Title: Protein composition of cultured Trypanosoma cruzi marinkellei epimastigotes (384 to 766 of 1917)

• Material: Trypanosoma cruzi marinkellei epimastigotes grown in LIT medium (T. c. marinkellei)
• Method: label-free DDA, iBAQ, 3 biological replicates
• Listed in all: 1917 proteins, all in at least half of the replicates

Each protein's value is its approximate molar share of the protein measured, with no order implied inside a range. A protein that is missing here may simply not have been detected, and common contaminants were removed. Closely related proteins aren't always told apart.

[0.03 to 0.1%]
HSP104 (ClpB chaperone); HSP70 (Heat shock 70 kDa protein); MOQ_000283 (Cysteine peptidase C (CPC), putative); MOQ_000542 (14-3-3 protein, putative); MOQ_000668 (Bifunctional dihydrofolate reductase-thymidylate synthase); MOQ_002798 (Haloacid dehalogenase-like hydrolase); MOQ_003311 (Delta-1-pyrroline-5-carboxylate dehydrogenase, putative); MOQ_003853 (Proteasome activator protein pa26, putative); MOQ_004098 (Calpain-like cysteine peptidase); MOQ_004750 (Arginase, putative); MOQ_004906 (Citrate synthase); MOQ_004982 (Heat shock protein, putative); MOQ_005043 (Mitochondrial RNA binding complex 1 subunit); MOQ_005811 (Glutamate dehydrogenase, putative); MOQ_006095 (BAR domain-containing protein); MOQ_006183 (Glucokinase); MOQ_006575 (Tyrosine aminotransferase, putative); MOQ_006590 (Short chain dehydrogenase, putative); MOQ_010040 (Imidazolonepropionase, putative); MOQ_010339 (Uncharacterized protein); MOQ_010343 (Uncharacterized protein); RAB7 (GTP-binding protein); Tc00.1047053430605.29 (40S ribosomal protein S3, putative); Tc00.1047053503929.10 (V-type ATPase, A subunit, putative); Tc00.1047053504109.160 (Electron transfer flavoprotein, putative); Tc00.1047053505807.180 (2-hydroxy-3-oxopropionate reductase, putative); Tc00.1047053505807.60 (Chromatin target of PRMT1 protein C-terminal domain-containing protein); Tc00.1047053506467.29 (Methyltransferase domain containing protein).
Tc00.1047053506529.430 (Alanine aminotransferase, putative); Tc00.1047053506605.59 (Adenosine 5-monophosphoramidase, putative); Tc00.1047053506825.210 (Damage-control phosphatase ARMT1-like metal-binding domain-containing protein); Tc00.1047053507689.30 (Glutamamyl carboxypeptidase, putative); Tc00.1047053508299.80 (Threonyl-tRNA synthetase, putative); Tc00.1047053508387.20 (Purine nucleoside phosphorylase); Tc00.1047053508739.60 (Histone H4); Tc00.1047053509105.70 (Thiol-dependent reductase 1, putative); Tc00.1047053509213.120 (Peptidase M20/M25/M40, putative); Tc00.1047053509233.150 (Cytochrome c oxidase VII, putative); Tc00.1047053509551.30 (Mitochondrial phosphate transporter, putative); Tc00.1047053509979.150 (Nitrilase, putative); Tc00.1047053510187.70 (Tyrosine aminotransferase, putative); Tc00.1047053510303.50 (Deoxyribose-phosphate aldolase, putative); Tc00.1047053510679.40 (Uncharacterized protein); Tc00.1047053510889.221 (Glucose-6-phosphate isomerase); Tc00.1047053511015.30 (Trichohyalin, putative); Tc00.1047053511025.70 (Chaperonin alpha subunit, putative); Tc00.1047053511069.20 (40S ribosomal protein S8); Tc00.1047053511391.160 (Cytochrome c1, heme protein, mitochondrial, putative); Tc00.1047053511575.60 (Isocitrate dehydrogenase); Tc00.1047053511737.10 (Uncharacterized protein); TCDM_00802 (Triosephosphate isomerase, glycosomal); TCDM_01987 (Phosphatase 2C); TCDM_03103 (Glutamate dehydrogenase); TCDM_04274 (Oxidoreductase); TCDM_05264 (Pyruvate dehydrogenase E1 component subunit alpha); TCDM_05266 (Heat shock protein).
TCDM_06208 (Fatty acyl CoA synthetase 2); TCDM_07494 (Stress-induced protein sti1); TCDM_07745 (Regulatory subunit of protein kinase a-like protein); TCDM_11062 (Chaperone DNAJ protein); TCDM_14153 (Small nuclear ribonucleoprotein); TCDM_14371 (Stress-response A/B barrel domain-containing protein).

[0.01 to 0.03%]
A0A0M3YBC4 (Leucine aminopeptidase); ABCG1 (ABCG1 protein); claH (Clathrin heavy chain); CYP51 (Sterol 14-alpha demethylase); EIF6 (Eukaryotic translation initiation factor 6); ELO1 (Fatty acid elongase 1); FeSODA (Superoxide dismutase); FUS1 (Ubiquitin-ribosomal protein eL40 fusion protein); mcar-1 (Metallocarboxypeptidase); MOQ_000093 (NADH-cytochrome b5 reductase); MOQ_000163 (Transketolase); MOQ_000380 (Aspartate aminotransferase, mitochondrial, putative); MOQ_000518 (RRM domain-containing protein); MOQ_000563 (Seryl-tRNA synthetase, putative); MOQ_000606 (Cystathionine beta-synthase,cysteine synthase,serine sulfhydrylase); MOQ_000608 (Saccharopine dehydrogenase NADP binding domain-containing protein); MOQ_000623 (Glutamine synthetase, putative); MOQ_000715 (NADH-cytochrome b5 reductase, putative); MOQ_000759 (Purine nucleoside phosphorylase); MOQ_001110 (Adenine phosphoribosyltransferase, putative); MOQ_001141 (Replication Factor A 28 kDa subunit, putative); MOQ_001156 (DUF7623 domain-containing protein); MOQ_001157 (DUF7623 domain-containing protein); MOQ_001311 (Haloacid dehalogenase-like hydrolase, putative); MOQ_001354 (Replication factor A, 51kDa subunit, putative); MOQ_001392 (Dipeptidyl-peptidase, putative); MOQ_001423 (Eukaryotic translation initiation factor 3 subunit E).
MOQ_001455 (Acyl-CoA dehydrogenase, putative); MOQ_001585 (Uncharacterized protein); MOQ_001594 (3,2-trans-enoyl-CoA isomerase, mitochondrial, putative); MOQ_001715 (Mevalonate kinase); MOQ_001731 (Calpain-like cysteine peptidase, putative); MOQ_001786 (2-hydroxy-3-oxopropionate reductase, putative); MOQ_001896 (dTDP-glucose 4,6-dehydratase, putative); MOQ_002036 (Aldehyde dehydrogenase, putative); MOQ_002044 (Glyceraldehyde-3-phosphate dehydrogenase); MOQ_002068 (3-hydroxy-3-methylglutaryl coenzyme A reductase); MOQ_002111 (Uncharacterized protein); MOQ_002143 (Tricarboxylate carrier, putative); MOQ_002187 (Mitochondrial processing peptidase alpha subunit, putative); MOQ_002222 (Glutamamyl carboxypeptidase, putative,metallo-peptidase, clan MH, family M18, putative); MOQ_002357 (Adenylosuccinate synthetase); MOQ_002369 (Aminopeptidase); MOQ_002588 (Pyroglutamyl-peptidase I); MOQ_002667 (25 kDa translation elongation factor 1-beta, putative); MOQ_002751 (Glucosamine-6-phosphate isomerase); MOQ_002763 (Delta-1-pyrroline-5-carboxylate synthase); MOQ_003047 (ABC transporter, putative); MOQ_003058 (Lipophosphoglycan biosynthetic protein); MOQ_003099 (Carnitine/choline acetyltransferase, putative); MOQ_003171 (Rab GDP dissociation inhibitor); MOQ_003232 (Inosine-adenosine-guanosine-nucleoside hydrolase, putative); MOQ_003517 (NADH dehydrogenase, putative); MOQ_003581 (Heat shock protein 85, putative).
MOQ_003732 (Chaperonin HSP60/CNP60, putative); MOQ_003831 (40S ribosomal protein S3a); MOQ_004168 (Uncharacterized protein); MOQ_004178 (ATP-dependent RNA helicase); MOQ_004206 (Nucleoporin); MOQ_004246 (Phosphoribosylpyrophosphate synthetase, putative); MOQ_004345 (Mitochondrial carrier protein, putative); MOQ_004405 (Uncharacterized protein); MOQ_004553 (Uncharacterized protein); MOQ_004630 (Dihydrolipoamide acetyltransferase, putative); MOQ_004639 (Retrotransposon hot spot (RHS) protein, putative); MOQ_004661 (Inosine-5-monophosphate dehydrogenase); MOQ_004838 (Nuclear segregation protein); MOQ_004983 (Heat shock protein, putative); MOQ_005091 (Aminopeptidase P1); MOQ_005092 ((d)CMP kinase); MOQ_005290 (Elongation factor 1-gamma (EF-1-gamma), putative); MOQ_005616 (Phosphotransferase); MOQ_005637 (BAR domain-containing protein); MOQ_005710 (Cysteine peptidase, putative); MOQ_005885 (Spermidine synthase, putative); MOQ_006054 (Calpain-like cysteine peptidase); MOQ_006103 (Protein disulfide isomerase, putative); MOQ_006180 (Tyrosine aminotransferase, putative,L-tyrosine:2-oxoglutarate aminotransferase, putative); MOQ_006200 (COP-coated vesicle membrane protein erv25); MOQ_006223 (DNA topoisomerase II, putative); MOQ_006338 (Thiolase protein-like protein).
MOQ_006557 (Methyltransferase type 11 domain-containing protein); MOQ_006823 (Elongation factor 2, putative); MOQ_006938 (Adenosine kinase, putative); MOQ_006965 (NADH-cytochrome b5 reductase); MOQ_007095 (Cysteine synthase, putative); MOQ_007416 (p-type H-ATPase, putative); MOQ_007585 (Macro domain-containing protein); MOQ_007873 (Thioredoxin-like fold domain-containing protein); MOQ_008082 (Retrotransposon hot spot (RHS) protein, putative); MOQ_008195 (NAD(P)-binding domain-containing protein); MOQ_008222 (Serine/threonine protein kinase, putative,protein kinase, putative); MOQ_008327 (Lysine--tRNA ligase); MOQ_008468 (Dolicholphosphate-mannose synthase); MOQ_008639 (Short-chain dehydrogenase); MOQ_008686 (NUP-1 protein, putative); MOQ_008845 (C2 domain-containing protein); MOQ_008923 (Superoxide dismutase); MOQ_009008 (Uncharacterized protein); MOQ_009009 (Stress-induced protein sti1, putative); MOQ_009135 (Peptidyl-prolyl cis-trans isomerase); MOQ_009137 (Uncharacterized protein); MOQ_009222 (Cysteine peptidase); MOQ_009235 (Nucleolar protein, putative); MOQ_009306 (NADP-dependent alcohol hydrogenase, putative); MOQ_009309 (Aldose 1-epimerase); MOQ_009321 (Acetyl-coenzyme A synthetase); MOQ_009454 (Succinate dehydogenase/fumarate reductase N-terminal domain-containing protein).
MOQ_009464 (Short-chain dehydrogenase); MOQ_009489 (Flagellum attachment zone protein 3); MOQ_009547 (Present in the outer mitochondrial membrane proteome 22); MOQ_009726 (Chaperone DNAJ protein, putative); MOQ_010257 (Tyrosyl or methionyl-tRNA synthetase, putative); MOQ_010286 (Transaldolase); MPX (Mitochondrial peroxidase); pfk (ATP-dependent 6-phosphofructokinase); Q9NHE8 (Putative glutathione-S-transferase/glutaredoxin); sdh (Succinate dehydrogenase [ubiquinone] flavoprotein subunit, mitochondrial); Tc00.1047053503395.50 (40S ribosomal protein S12); Tc00.1047053503405.10 (Glutamine synthetase, putative); Tc00.1047053503499.10 (GMP phosphodiesterase delta subunit domain-containing protein); Tc00.1047053503597.10 (Homoserine kinase, putative); Tc00.1047053503781.90 (Universal minicircle sequence binding protein (UMSBP), putative); Tc00.1047053503891.100 (Proteasome beta 2 subunit, putative); Tc00.1047053503893.30 (Uncharacterized protein); Tc00.1047053504013.60 (Regulatory subunit of protein kinase a-like protein, putative); Tc00.1047053504033.80 (Uncharacterized protein); Tc00.1047053504069.20 (Cytochrome C oxidase subunit VI, putative); Tc00.1047053504105.220 (Uncharacterized protein); Tc00.1047053504147.160 (ADP-ribosylation factor-like protein, putative); Tc00.1047053504147.200 (Proteasome regulatory ATPase subunit, putative); Tc00.1047053504147.70 (Uncharacterized protein); Tc00.1047053504163.40 (Fructose-bisphosphate aldolase); Tc00.1047053504203.40 (Cytochrome-c oxidase); Tc00.1047053504425.60 (NADP-dependent alcohol hydrogenase, putative).
Tc00.1047053504427.110 (Acetyl-coenzyme A synthetase); Tc00.1047053504427.250 (Ubiquitin-activating enzyme E1, putative); Tc00.1047053505183.30 (Malic enzyme); Tc00.1047053506167.40 (Proteasome subunit alpha type-1); Tc00.1047053506193.60 (Ascorbate-dependent peroxidase, putative); Tc00.1047053506203.20 (Dynein light chain, putative); Tc00.1047053506221.50 (Coatomer subunit epsilon); Tc00.1047053506247.230 (Prolyl oligopeptidase, putative); Tc00.1047053506265.130 (Uncharacterized protein); Tc00.1047053506297.220 (Uncharacterized protein); Tc00.1047053506367.30 (acireductone dioxygenase (Fe(2+)-requiring)); Tc00.1047053506375.110 (V-type proton ATPase subunit G); Tc00.1047053506401.90 (Centrin, putative); Tc00.1047053506411.10 (Thimet oligopeptidase, putative); Tc00.1047053506559.380 (Centrin, putative); Tc00.1047053506625.70 (RNA-binding protein, putative); Tc00.1047053506649.70 (Fructose-1,6-bisphosphatase, cytosolic, putative); Tc00.1047053506753.110 (Cytochrome b5-like, putative); Tc00.1047053506773.90 (Amino acid permease/transporter, putative); Tc00.1047053506857.20 (Pyrroline-5-carboxylate reductase); Tc00.1047053506885.14 (Ribosomal protein L37); Tc00.1047053506925.190 (Prefoldin subunit 4); Tc00.1047053506933.60 (Mitochondrial RNA binding protein, putative); Tc00.1047053506945.320 (Uncharacterized protein); Tc00.1047053506947.10 (Nodulin-like domain-containing protein); Tc00.1047053507053.40 (Uncharacterized protein); Tc00.1047053507077.50 (Double-stranded DNA-binding domain containing protein).
Tc00.1047053507081.130 (HpcH/HpaI aldolase/citrate lyase domain-containing protein); Tc00.1047053507091.30 (Succinate dehydrogenase subunit); Tc00.1047053507447.19 (Microtubule-associated protein, putative); Tc00.1047053507519.140 (Adenine phosphoribosyltransferase, putative); Tc00.1047053507529.50 (Uncharacterized protein); Tc00.1047053507569.10 (Flagellar attachment zone protein 1 conserved domain-containing protein); Tc00.1047053507611.370 (Protein disulfide-isomerase); Tc00.1047053507625.120 (Paraflagellar rod component); Tc00.1047053507709.50 (60S ribosomal protein L6, putative); Tc00.1047053507711.20 (Paraflagellar rod component); Tc00.1047053507771.70 (Uncharacterized protein); Tc00.1047053507809.70 (Small ubiquitin protein, putative); Tc00.1047053507811.60 (Vesicle-associated membrane protein, putative); Tc00.1047053507883.109 (Malate dehydrogenase); Tc00.1047053507913.30 (Proliferating cell nuclear antigen); Tc00.1047053507923.10 (L-threonine 3-dehydrogenase, putative); Tc00.1047053507925.40 (Pyridoxal kinase, putative); Tc00.1047053507951.114 (High mobility group protein, putative); Tc00.1047053508153.400 (Serine/threonine protein kinase, putative); Tc00.1047053508265.10 (Glutathione-S-transferase/glutaredoxin, putative); Tc00.1047053508271.10 (Phenylalanyl-tRNA synthetase, putative); Tc00.1047053508297.50 (Short chain dehydrogenase, putative); Tc00.1047053508307.150 (Uncharacterized protein); Tc00.1047053508397.30 (SPFH domain / Band 7 family protein, putative); Tc00.1047053508413.68 (Kinetoplastid membrane protein KMP-11); Tc00.1047053508461.280 (Protein kinase A catalytic subunit isoform 2, putative); Tc00.1047053508461.380 (Calmodulin, putative).
Tc00.1047053508461.80 (Prostaglandin F2alpha synthase); Tc00.1047053508465.90 (Galactokinase, putative); Tc00.1047053508515.20 (Protein translation factor SUI1 homolog, putative); Tc00.1047053508541.230 (Casein kinase, putative); Tc00.1047053508543.100 (Eukaryotic translation initiation factor 3 subunit h); Tc00.1047053508577.140 (Peptidyl-prolyl cis-trans isomerase); Tc00.1047053508577.160 (Proteasome subunit beta type); Tc00.1047053508699.120 (Dipeptidyl-peptidase, putative); Tc00.1047053508717.30 (Phosphoribosylpyrophosphate synthetase, putative); Tc00.1047053508739.90 (Uncharacterized protein); Tc00.1047053508741.229 (Mitochondrial outer membrane protein porin); Tc00.1047053508777.180 (Prefoldin subunit 2, putative); Tc00.1047053508821.40 (Saccharopine dehydrogenase NADP binding domain-containing protein); Tc00.1047053508895.60 (RNA-binding protein, putative); Tc00.1047053508919.140 (Eukaryotic translation initiation factor 3 subunit a); Tc00.1047053508999.190 (Calpain-like cysteine peptidase, putative); Tc00.1047053509049.40 (Prefoldin subunit); Tc00.1047053509063.10 (Uncharacterized protein); Tc00.1047053509099.110 (Uncharacterized protein); Tc00.1047053509105.90 (RNA-binding protein RGGm, putative); Tc00.1047053509161.60 (AMMECR1 domain-containing protein); Tc00.1047053509167.140 (RNA-binding protein 42 (RNA-binding motif protein 42)); Tc00.1047053509229.80 (Mitochondrial processing peptidase alpha subunit, putative); Tc00.1047053509237.10 (Mevalonate kinase); Tc00.1047053509497.20 (Uncharacterized protein); Tc00.1047053509505.10 (Protein disulfide isomerase, putative); Tc00.1047053509553.40 (Ribonuclease mar1, putative).
Tc00.1047053509589.20 (Squalene monooxygenase, putative); Tc00.1047053509607.70 (Serine/threonine protein kinase, putative); Tc00.1047053509611.160 (Proteasome regulatory non-ATPase subunit, putative); Tc00.1047053509627.40 (Uncharacterized protein); Tc00.1047053509733.100 (Translation elongation factor 1-beta, putative); Tc00.1047053509777.64 (ADG1-like protein, putative); Tc00.1047053509777.70 (Calcium-transporting ATPase); Tc00.1047053509801.30 (Citrate synthase); Tc00.1047053509837.10 (Uncharacterized protein); Tc00.1047053509965.290 (p22 protein, putative); Tc00.1047053509999.90 (Carnitine/choline acetyltransferase, putative); Tc00.1047053510105.50 (Fibrillarin, putative); Tc00.1047053510149.80 (ABC transporter, putative); Tc00.1047053510187.100 (Glucokinase 1, putative); Tc00.1047053510215.10 (NADH-dependent fumarate reductase, putative); Tc00.1047053510243.50 (Adenylate kinase, putative); Tc00.1047053510315.10 (Inosine-adenosine-guanosine-nucleoside hydrolase, putative); Tc00.1047053510339.50 (Spermidine synthase, putative); Tc00.1047053510609.20 (Uncharacterized protein); Tc00.1047053510667.120 (Galactokinase, putative); Tc00.1047053510685.10 (Calreticulin, putative); Tc00.1047053510719.30 (60S ribosomal protein L29); Tc00.1047053510911.10 (Profilin); Tc00.1047053511047.40 (NADH-cytochrome b5 reductase); Tc00.1047053511049.40 (Leucyl-tRNA synthetase, putative); Tc00.1047053511237.10 (Thimet oligopeptidase, putative); Tc00.1047053511239.110 (Thioredoxin domain-containing protein).
Tc00.1047053511245.140 (Elongation of fatty acids protein); Tc00.1047053511277.170 (ATP-dependent zinc metallopeptidase, putative); Tc00.1047053511281.60 (Pyruvate kinase); Tc00.1047053511283.10 (Nuclear segregation protein); Tc00.1047053511285.120 (ATP-dependent RNA helicase, putative); Tc00.1047053511367.220 (NTF2 domain-containing protein); Tc00.1047053511389.150 (Thiolase protein-like protein, putative); Tc00.1047053511469.100 (2-oxoisovalerate dehydrogenase beta subunit, mitochondrial, putative); Tc00.1047053511469.40 (Ubiquinol-cytochrome c reductase complex 14 kDa protein); Tc00.1047053511517.37 (Reticulon-like protein); Tc00.1047053511589.230 (Eukaryotic translation initiation factor 3 subunit I); Tc00.1047053511693.70 (Cilia- and flagella-associated protein 52); Tc00.1047053511727.190 (PTBP1-like RNA recognition motif 2 domain-containing protein); Tc00.1047053511903.120 (Transketolase); Tc00.1047053511903.40 (Hydroxymethylglutaryl-coenzyme A synthase N-terminal domain-containing protein); Tc00.1047053511907.50 (Lysophospholipase, putative); Tcc1l8.3 (Putative proteasome regulatory ATPase subunit 3); TCDM_00108 (Proteasome subunit beta type); TCDM_00259 (Enoyl-CoA hydratase); TCDM_00323 (Elongation initiation factor 2 alpha subunit); TCDM_00499 (Fibrillarin); TCDM_00504 (Protein kinase); TCDM_00505 (Aminopeptidase); TCDM_00519 (RNA-binding protein); TCDM_01030 (Uncharacterized protein); TCDM_01223 (Eukaryotic translation initiation factor 3 subunit L); TCDM_01366 (C-1-tetrahydrofolate synthase).
TCDM_01461 (dTDP-glucose 4,6-dehydratase); TCDM_01572 (Heat shock protein); TCDM_01578 (Succinyl-CoA:3-ketoacid-coenzyme A transferase); TCDM_02303 (Cysteine synthase); TCDM_02352 (RNA-binding protein); TCDM_02373 (Elongation factor Tu); TCDM_02568 (NADH-cytochrome b5 reductase); TCDM_02843 (RuvB-like helicase); TCDM_02932 (NADH dehydrogenase); TCDM_03396 (Uncharacterized protein); TCDM_03905 (Prohibitin); TCDM_04053 (Eukaryotic translation initiation factor 5); TCDM_04248 (Proteasome subunit alpha type); TCDM_04483 (Eukaryotic peptide chain release factor subunit 1); TCDM_04530 (ATP-dependent RNA helicase); TCDM_04541 (Eukaryotic translation initiation factor 3 subunit); TCDM_04595 (Carbonic anhydrase-like protein); TCDM_04713 (Asparaginyl-tRNA synthetase); TCDM_05026 (Alanine aminotransferase); TCDM_05053 (ATP-dependent zinc metallopeptidase); TCDM_05145 (Phosphoribulokinase/uridine kinase domain-containing protein); TCDM_05262 (Uncharacterized protein); TCDM_05592 (Methionine aminopeptidase 2); TCDM_05764 (Eukaryotic translation initiation factor 2 subunit); TCDM_05877 (Proteasome subunit beta type); TCDM_05955 (2,3-bisphosphoglycerate-independent phosphoglycerate mutase); TCDM_06527 (Rab GDP dissociation inhibitor).
TCDM_07749 (Ras-related protein rab-5); TCDM_07814 (GRAM domain-containing protein); TCDM_08179 (Acetylornithine deacetylase); TCDM_08270 (Inositol-3-phosphate synthase); TCDM_08690 (Adenylosuccinate synthetase); TCDM_08772 (Cyclophilin); TCDM_08893 (Aminoglycoside phosphotransferase domain-containing protein); TCDM_09350 (ATP-dependent Clp protease subunit); TCDM_09422 (Calpain cysteine peptidase); TCDM_11669 (Trypanothione reductase); TCDM_13909 (Peptidylprolyl isomerase); TCDM_13950 (Glutathione peroxidase); TCDM_13999 (Ribosomal protein L39); TCDM_14107 (Acyl-CoA dehydrogenase); TCDM_14138 (Succinate dehydrogenase cytochrome B subunit); TCDM_14242 (Uncharacterized protein); TCDM_14333 (Ran-binding protein 1); TCDM_14336 (Ras-related protein rab-2a); TCDM_14357 (Coatomer zeta subunit); TCDM_14416 (Uncharacterized protein); TCDM_14439 (Uncharacterized protein); TCDM_14509 (40S ribosomal protein S15A); TCDM_14515 (S-phase kinase-associated protein); TcP2beta (TcP2beta protein).